## Cecal bile acids in mice given cefoperazone versus vehicle

Mice were given cefoperazone, a broad-spectrum cephalosporin that sharply depletes gut bacteria, or vehicle, and bile acids in cecal contents were measured. Gut bacteria deconjugate taurine-linked bile acids from the liver. They also 7-dehydroxylate and epimerize them into secondary bile acids such as deoxycholic, lithocholic, omega-muricholic and hyodeoxycholic acids.

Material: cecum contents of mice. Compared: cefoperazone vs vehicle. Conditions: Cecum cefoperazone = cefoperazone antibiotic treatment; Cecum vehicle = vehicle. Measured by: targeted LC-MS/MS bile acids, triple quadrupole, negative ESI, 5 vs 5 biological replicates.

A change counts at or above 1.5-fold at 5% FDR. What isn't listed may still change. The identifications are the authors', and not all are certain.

Of 18 compounds tested, 3 were higher and 8 lower in “Cecum cefoperazone” than in “Cecum vehicle”.

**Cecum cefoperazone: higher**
* Taurocholic acid | 20-fold, 5/5 agree
* Taurochenodeoxycholic acid | 6.7-fold, 5/5 agree
* Tauroursodeoxycholic acid or Taurohyodeoxycholic acid | 6-fold, 5/5 agree

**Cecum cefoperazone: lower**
* beta-Muricholic acid | 940-fold, 4/4 agree
* Lithocholic acid | 53-fold, 5/5 agree
* alpha-Muricholic acid | 22-fold, 4/4 agree
* Hyocholic acid | 9.7-fold, 5/5 agree
* Taurodeoxycholic acid | 5.7-fold, 5/5 agree

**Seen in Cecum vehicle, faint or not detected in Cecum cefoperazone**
* Omega-muricholic acid | 5/5 replicates
* Deoxycholic acid | 5/5 replicates
* Hyodeoxycholic acid | 5/5 replicates

Taurine-conjugated primary bile acids, taurocholic and taurochenodeoxycholic acid, are higher after cefoperazone. Deoxycholic, omega-muricholic and hyodeoxycholic acids were not detected in treated mice. Unconjugated beta-muricholic and lithocholic acids fall steeply, as expected when bacterial deconjugation and dehydroxylation are lost.